# Xenopus tropicalis Rab GDP dissociation inhibitor (gdi1)

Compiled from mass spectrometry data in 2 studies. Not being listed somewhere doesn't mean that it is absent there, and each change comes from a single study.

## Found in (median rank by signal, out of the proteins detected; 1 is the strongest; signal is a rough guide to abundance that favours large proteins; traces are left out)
embryo [#740 of 1900 (1 study)]
toe tip [#990 of 2300 (1 study)]
back skin [#1100 of 2100 (1 study)]
toe tip with claw [#1100 of 2100 (1 study)]